**Compounds identified in ethanol extracts of Bridal Sachet orange leaves from healthy and huanglongbing-infected plants**

Leaves were collected at positions along a single branch of Bridal Sachet orange plants and extracted with ethanol, as part of an effort to map leaf chemistry in three dimensions. Both healthy plants and plants with huanglongbing (HLB, or citrus greening) were sampled. HLB is caused by the phloem-limited bacterium Candidatus Liberibacter asiaticus, which is spread by the Asian citrus psyllid. The compounds listed were identified by matching fragment spectra to reference libraries, with samples from both health states pooled.

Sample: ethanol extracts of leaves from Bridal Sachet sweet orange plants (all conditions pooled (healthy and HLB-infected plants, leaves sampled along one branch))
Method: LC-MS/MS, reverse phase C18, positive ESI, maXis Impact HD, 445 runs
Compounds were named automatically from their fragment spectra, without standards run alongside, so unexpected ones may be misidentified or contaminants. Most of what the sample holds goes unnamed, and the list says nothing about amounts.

{"compound": "Feruloylputrescine", "runs_seen_in": "321/445"}
{"compound": "Scutellarein tetramethyl ether", "runs_seen_in": "289/445"}
{"compound": "Vicenin 2", "runs_seen_in": "213/445"}
{"compound": "5-Demethylnobiletin", "runs_seen_in": "184/445"}

Scutellarein tetramethyl ether and 5-demethylnobiletin are polymethoxylated flavones, a class characteristic of citrus. Vicenin 2 is a flavone C-glycoside also reported from citrus. Feruloylputrescine is a hydroxycinnamic acid amide of the polyamine putrescine and has long been known from citrus leaves.